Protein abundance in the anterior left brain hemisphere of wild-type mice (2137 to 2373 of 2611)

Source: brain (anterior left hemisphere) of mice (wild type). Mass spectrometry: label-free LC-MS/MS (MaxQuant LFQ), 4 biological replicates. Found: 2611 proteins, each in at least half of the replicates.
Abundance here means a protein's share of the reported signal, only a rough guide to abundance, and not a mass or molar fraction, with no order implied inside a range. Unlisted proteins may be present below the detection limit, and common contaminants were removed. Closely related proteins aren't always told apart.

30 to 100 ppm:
Abce1 (ATP-binding cassette sub-family E member 1) [P61222]
Abhd10 (Palmitoyl-protein thioesterase ABHD10, mitochondrial) [Q6PE15]
Acaa1a/Acaa1b (3-ketoacyl-CoA thiolase A, peroxisomal) [Q921H8]
Acp6 (Lysophosphatidic acid phosphatase type 6) [Q8BP40]
Acsl3 (Fatty acid CoA ligase Acsl3) [Q9CZW4]
Acss1 (Acetyl-coenzyme A synthetase 2-like, mitochondrial) [Q99NB1]
Adcy5 (Adenylate cyclase type 5) [P84309]
Adprs (ADP-ribosylhydrolase ARH3) [Q8CG72]
Ak2 (Adenylate kinase 2, mitochondrial) [Q9WTP6]
Akt1 (RAC-alpha serine/threonine-protein kinase) [P31750]
Ankfy1 (Rabankyrin-5) [Q810B6]
Apeh (Acylamino-acid-releasing enzyme) [Q8R146]
Apoa2 (Apolipoprotein A-II) [P09813]
Arhgap35 (Rho GTPase-activating protein 35) [Q91YM2]
Arih1 (E3 ubiquitin-protein ligase ARIH1) [Q9Z1K5]
Arl2 (ADP-ribosylation factor-like protein 2) [Q9D0J4]
Atg4b (Cysteine protease ATG4B) [Q8BGE6]
Atg5 (Autophagy protein 5) [Q99J83]
Bcas3 (BCAS3 microtubule associated cell migration factor) [Q8CCN5]
Bcat2 (Branched-chain-amino-acid aminotransferase, mitochondrial) [O35855]
Bcr (Breakpoint cluster region protein) [Q6PAJ1]
Brsk1 (Serine/threonine-protein kinase BRSK1) [Q5RJI5]
Cbs (Cystathionine beta-synthase) [Q91WT9]
Cd9 (CD9 antigen) [P40240]
Celf1 (CUGBP Elav-like family member 1) [P28659]
Chm (Rab proteins geranylgeranyltransferase component A 1) [Q9QXG2]
Cit (Citron Rho-interacting kinase) [P49025]
Clns1a (Methylosome subunit pICln) [Q61189]
Cmbl (Carboxymethylenebutenolidase homolog) [Q8R1G2]
Cmpk2 (UMP-CMP kinase 2, mitochondrial) [Q3U5Q7]
Cnksr2 (Connector enhancer of kinase suppressor of ras 2) [Q80YA9]
Comtd1 (Catechol O-methyltransferase domain-containing protein 1) [Q8BIG7]
Coro2a (Coronin-2A) [Q8C0P5]
Cpne4 (Copine-4) [Q8BLR2]
Cpne5 (Copine-5) [Q8JZW4]
Cracdl (Capping protein-inhibiting regulator of actin-like) [E9Q3M9]
Crocc (Rootletin) [Q8CJ40]
Ctnna1 (Catenin alpha-1) [P26231]
Cul1 (Cullin-1) [Q9WTX6]
Cyb5r1 (NADH-cytochrome b5 reductase 1) [Q9DB73]
Czib (CXXC motif containing zinc binding protein) [Q8BHG2]
Dag1 (Dystroglycan 1) [Q62165]
Dcaf7 (DDB1- and CUL4-associated factor 7) [P61963]
Dclk2 (Serine/threonine-protein kinase DCLK2) [Q6PGN3]
Ddah2 (Putative hydrolase DDAH2) [Q99LD8]
Dguok (Deoxyguanosine kinase, mitochondrial) [Q9QX60]
Dhx15 (ATP-dependent RNA helicase DHX15) [O35286]
Dip2b (Disco-interacting protein 2 homolog B) [Q3UH60]
Dtna (Dystrobrevin alpha) [Q9D2N4]
Ehd4 (EH domain-containing protein 4) [Q9EQP2]
Elavl3 (ELAV-like protein 3) [Q60900]
Emc2 (ER membrane protein complex subunit 2) [Q9CRD2]
Emc8 (ER membrane protein complex subunit 8) [O70378]
Exoc2 (Exocyst complex component 2) [Q9D4H1]
Exoc5 (Exocyst complex component 5) [Q3TPX4]
Fam177a1 (Protein FAM177A1) [Q8BR63]
Fam98b (Protein FAM98B) [Q80VD1]
Fkbp1b (Peptidyl-prolyl cis-trans isomerase FKBP1B) [Q9Z2I2]
Fyn (Tyrosine-protein kinase Fyn) [P39688]
Gc (Vitamin D-binding protein) [P21614]
Get4 (Golgi to ER traffic protein 4 homolog) [Q9D1H7]
Gldc (Glycine dehydrogenase (decarboxylating), mitochondrial) [Q91W43]
Gmpr2 (GMP reductase 2) [Q99L27]
Gprc5b (G-protein coupled receptor family C group 5 member B) [Q923Z0]
Gpsm1 (G-protein-signaling modulator 1) [Q6IR34]
Grin2b (Glutamate receptor ionotropic, NMDA 2B) [Q01097]
Hdac11 (Histone deacetylase 11) [Q91WA3]
Hexa (Beta-hexosaminidase subunit alpha) [P29416]
Hmga1 (High mobility group protein HMG-I/HMG-Y) [Q3TE85]
Hnmt (Histamine N-methyltransferase) [Q91VF2]
Hpcal1 (Hippocalcin-like protein 1) [P62748]
Htt (Huntingtin) [P42859]
Iba57 (Iron-sulfur cluster assembly factor IBA57, mitochondrial) [Q8CAK1]
Impdh2 (Inosine-5'-monophosphate dehydrogenase 2) [P24547]
Kiaa1549 (UPF0606 protein KIAA1549) [Q68FD9]
Kifap3 (Kinesin-associated protein 3) [P70188]
Kifbp (KIF-binding protein) [Q6ZPU9]
Lgi2 (Leucine-rich repeat LGI family member 2) [Q8K4Z0]
Lrrc73 (Gm88 protein) [B2RWC4]
Lsm8 (U6 snRNA-associated Sm-like protein LSm8) [Q6ZWM4]
Lysmd2 (LysM and putative peptidoglycan-binding domain-containing protein 2) [Q9D7V2]
Manf (Mesencephalic astrocyte-derived neurotrophic factor) [Q9CXI5]
Map2k2 (Dual specificity mitogen-activated protein kinase kinase 2) [Q63932]
Mark1 (Serine/threonine-protein kinase MARK1) [Q8VHJ5]
Mblac2 (Acyl-coenzyme A thioesterase MBLAC2) [Q8BL86]
Micu1 (Calcium uptake protein 1, mitochondrial) [Q8VCX5]
Mras (Ras-related protein M-Ras) [O08989]
Myh14 (Myosin-14) [Q6URW6]
Nenf (Neudesin) [Q9CQ45]
Nid2 (Nidogen-2) [O88322]
Nit2 (Omega-amidase NIT2) [Q9JHW2]
Nudcd2 (NudC domain-containing protein 2) [Q9CQ48]
Ocrl (Inositol polyphosphate 5-phosphatase OCRL) [Q6NVF0]
Paip1 (Polyadenylate-binding protein-interacting protein 1) [Q8VE62]
Pcbd1 (Pterin-4-alpha-carbinolamine dehydratase) [P61458]
Pcbd2 (Pterin-4-alpha-carbinolamine dehydratase 2) [Q9CZL5]
Pfdn4 (Prefoldin subunit 4) [E9Q6U4]
Plcl2 (Inactive phospholipase C-like protein 2) [Q8K394]
Pls1 (Plastin-1) [Q3V0K9]
Plxna1 (Plexin-A1) [P70206]
Plxnb1 (Plexin-B1) [Q8CJH3]
Plxnb2 (Plexin-B2) [B2RXS4]
Pnpo (Pyridoxine-5'-phosphate oxidase) [Q91XF0]
Prox1 (Prospero homeobox protein 1) [P48437]
Ptpn23 (Tyrosine-protein phosphatase non-receptor type 23) [Q6PB44]
Rad23b (UV excision repair protein RAD23 homolog B) [P54728]
Rdh14 (Retinol dehydrogenase 14) [Q9ERI6]
Rmdn3 (Regulator of microtubule dynamics protein 3) [Q3UJU9]
Rps29 (Small ribosomal subunit protein uS14) [P62274]
Rragc (Ras-related GTP-binding protein C) [Q99K70]
Scarb2 (Lysosome membrane protein 2) [O35114]
Sec24b (Sec24-related gene family, member B (S. cerevisiae)) [Q80ZX0]
Sf3a1 (Splicing factor 3A subunit 1) [Q8K4Z5]
Slc12a2 (Solute carrier family 12 member 2) [P55012]
Slc39a10 (Zinc transporter ZIP10) [Q6P5F6]
Slc9a6 (Sodium/hydrogen exchanger 6) [A1L3P4]
Smyd5 (Protein-lysine N-trimethyltransferase SMYD5) [Q3TYX3]
Snapin (SNARE-associated protein Snapin) [Q9Z266]
Snrnp40 (U5 small nuclear ribonucleoprotein 40 kDa protein) [Q6PE01]
Snx30 (Sorting nexin-30) [Q8CE50]
Sorbs1 (Sorbin and SH3 domain-containing protein 1) [Q62417]
Stard10 (START domain-containing protein 10) [Q9JMD3]
Sumo1 (Small ubiquitin-related modifier 1) [P63166]
Synrg (Synergin gamma) [Q5SV85]
Tagln2 (Transgelin-2) [Q9WVA4]
Tanc2 (Protein TANC2) [A2A690]
Tbca (Tubulin-specific chaperone A) [P48428]
Thnsl1 (Threonine synthase-like 1) [Q8BH55]
Thrap3 (Thyroid hormone receptor-associated protein 3) [Q569Z6]
Tigar (Fructose-2,6-bisphosphatase TIGAR) [Q8BZA9]
Tln1 (Talin-1) [P26039]
Tmx4 (Thioredoxin-related transmembrane protein 4) [Q8C0L0]
Txndc5 (Thioredoxin domain-containing protein 5) [Q91W90]
Uba6 (Ubiquitin-like modifier-activating enzyme 6) [Q8C7R4]
Ubfd1 (Ubiquitin domain-containing protein UBFD1) [Q78JW9]
Uchl5 (Ubiquitin carboxyl-terminal hydrolase isozyme L5) [Q9WUP7]
Uqcc2 (Ubiquinol-cytochrome c reductase complex assembly factor 2) [Q9CQY6]
Usp11 (Ubiquitin carboxyl-terminal hydrolase 11) [Q99K46]
Vps13c (Intermembrane lipid transfer protein VPS13C) [Q8BX70]
Zyx (Zyxin) [Q62523]

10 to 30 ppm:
4931406C07Rik (Ester hydrolase C11orf54 homolog) [Q91V76]
Abhd16a (Phosphatidylserine lipase ABHD16A) [Q9Z1Q2]
Acaca (Acetyl-CoA carboxylase 1) [Q5SWU9]
Adrm1 (Proteasomal ubiquitin receptor ADRM1) [Q9JKV1]
Agfg2 (Arf-GAP domain and FG repeat-containing protein 2) [Q80WC7]
Ahnak (AHNAK nucleoprotein (desmoyokin)) [E9Q616]
Ajm1 (Apical junction component 1 homolog) [A2AJA9]
Aldh18a1 (Delta-1-pyrroline-5-carboxylate synthase) [Q9Z110]
Amdhd2 (N-acetylglucosamine-6-phosphate deacetylase) [Q8JZV7]
Anp32b (Acidic leucine-rich nuclear phosphoprotein 32 family member B) [Q9EST5]
Anxa3 (Annexin A3) [O35639]
Arhgap23 (Rho GTPase-activating protein 23) [Q69ZH9]
Arhgap32 (Rho GTPase-activating protein 32) [Q811P8]
Atxn2 (Ataxin-2) [O70305]
Bckdha (2-oxoisovalerate dehydrogenase subunit alpha, mitochondrial) [P50136]
Bles03 (UPF0696 protein C11orf68 homolog) [Q8VD62]
Brinp1 (BMP/retinoic acid-inducible neural-specific protein 1) [Q920P3]
Ca1 (Carbonic anhydrase 1) [P13634]
Cbr4 (3-oxoacyl-[acyl-carrier-protein] reductase) [Q91VT4]
Cdc42bpa (Serine/threonine-protein kinase MRCK alpha) [Q3UU96]
Cep170 (Centrosomal protein of 170 kDa) [Q6A065]
Clpp (ATP-dependent Clp protease proteolytic subunit, mitochondrial) [O88696]
Cpox (Oxygen-dependent coproporphyrinogen-III oxidase, mitochondrial) [P36552]
Ddc (Aromatic-L-amino-acid decarboxylase) [O88533]
Dhrs4 (Dehydrogenase/reductase SDR family member 4) [Q99LB2]
Dip2a (Disco-interacting protein 2 homolog A) [Q8BWT5]
Dnajb1 (DnaJ homolog subfamily B member 1) [Q9QYJ3]
Dnajb11 (DnaJ homolog subfamily B member 11) [Q99KV1]
Dnajc7 (DnaJ homolog subfamily C member 7) [Q9QYI3]
Elmo1 (Engulfment and cell motility protein 1) [Q8BPU7]
Elmo2 (Engulfment and cell motility protein 2) [Q8BHL5]
Erc1 (ELKS/Rab6-interacting/CAST family member 1) [Q99MI1]
Evl (Ena/VASP-like protein) [P70429]
F8a1 (40-kDa huntingtin-associated protein) [Q00558]
Faf2 (FAS-associated factor 2) [Q3TDN2]
Frrs1l (DOMON domain-containing protein FRRS1L) [B1AXV0]
Gfer (FAD-linked sulfhydryl oxidase ALR) [P56213]
Gfod1 (Glucose-fructose oxidoreductase domain-containing protein 1) [Q3UHD2]
Gipc1 (PDZ domain-containing protein GIPC1) [Q9Z0G0]
Gmds (GDP-mannose 4,6 dehydratase) [Q8K0C9]
Hp1bp3 (Heterochromatin protein 1-binding protein 3) [Q3TEA8]
Hsd17b11 (Estradiol 17-beta-dehydrogenase 11) [Q9EQ06]
Ide (Insulin-degrading enzyme) [Q9JHR7]
Ipo4 (Importin-4) [Q8VI75]
Isoc1 (Isochorismatase domain-containing protein 1) [Q91V64]
Itih3 (Inter-alpha-trypsin inhibitor heavy chain H3) [Q61704]
Itpr1 (Inositol 1,4,5-trisphosphate-gated calcium channel ITPR1) [P11881]
Kif3b (Kinesin-like protein KIF3B) [Q61771]
Lsm12 (Protein LSM12) [Q9D0R8]
Map7d2 (MAP7 domain-containing protein 2) [A2AG50]
Metap1 (Methionine aminopeptidase 1) [Q8BP48]
Mrtfb (Myocardin-related transcription factor B) [P59759]
Mug1 (Murinoglobulin-1) [P28665]
Myl4 (Myosin light chain 4) [P09541]
Naa15 (N-alpha-acetyltransferase 15, NatA auxiliary subunit) [Q80UM3]
Nptxr (Neuronal pentraxin receptor) [Q99J85]
Nt5c2 (Cytosolic purine 5'-nucleotidase) [Q3V1L4]
Pank4 (4'-phosphopantetheine phosphatase) [Q80YV4]
Pde4b (Phosphodiesterase) [Q8VBU5]
Pdlim5 (PDZ and LIM domain protein 5) [Q8CI51]
Pitrm1 (Presequence protease, mitochondrial) [Q8K411]
Plaa (Phospholipase A-2-activating protein) [P27612]
Plch2 (Phosphoinositide phospholipase C) [F7C3A0]
Prkcd (Protein kinase C delta type) [P28867]
Prune2 (Protein prune homolog 2) [Q52KR3]
Ptk2 (Focal adhesion kinase 1) [P34152]
Ptprn2 (Receptor-type tyrosine-protein phosphatase N2) [P80560]
Rab8a (Ras-related protein Rab-8A) [P55258]
Rfk (Riboflavin kinase) [Q8CFV9]
Rilpl1 (RILP-like protein 1) [Q9JJC6]
Rnf141 (RING finger protein 141) [Q99MB7]
Rptor (Regulatory-associated protein of mTOR) [Q8K4Q0]
Rundc3a (RUN domain-containing protein 3A) [O08576]
Sf3b1 (Splicing factor 3B subunit 1) [Q99NB9]
Sgsm1 (Small G protein signaling modulator 1) [Q8BPQ7]
Slc24a2 (Sodium/potassium/calcium exchanger 2) [Q8BUN9]
Slc25a46 (Mitochondrial outer membrane protein SLC25A46) [Q9CQS4]
Slc27a1 (Long-chain fatty acid transport protein 1) [Q60714]
Slc27a4 (Long-chain fatty acid transport protein 4) [Q91VE0]
Slc4a1 (Band 3 anion transport protein) [P04919]
Slmap (Sarcolemmal membrane-associated protein) [Q3URD3]
Smarcc2 (SWI/SNF complex subunit SMARCC2) [Q6PDG5]
Smu1 (WD40 repeat-containing protein SMU1) [Q3UKJ7]
Spag9 (C-Jun-amino-terminal kinase-interacting protein 4) [Q58A65]
Svip (Small VCP/p97-interacting protein) [Q3UZP4]
Syngr3 (Synaptogyrin-3) [Q8R191]
Tcp11l1 (T-complex protein 11-like protein 1) [Q8BTG3]
Trim32 (E3 ubiquitin-protein ligase TRIM32) [Q8CH72]
U2af2 (Splicing factor U2AF 65 kDa subunit) [P26369]
Vcam1 (Vascular cell adhesion protein 1) [P29533]
Vps13a (Intermembrane lipid transfer protein VPS13A) [Q5H8C4]
Vps33a (Vacuolar protein sorting-associated protein 33A) [Q9D2N9]
Vps36 (Vacuolar protein-sorting-associated protein 36) [Q91XD6]
Vti1b (Vesicle transport through interaction with t-SNAREs homolog 1B) [O88384]
Vwa5a (von Willebrand factor A domain-containing protein 5A) [Q99KC8]
Wnk2 (Serine/threonine-protein kinase WNK2) [Q3UH66]
Znf326 (DBIRD complex subunit ZNF326) [O88291]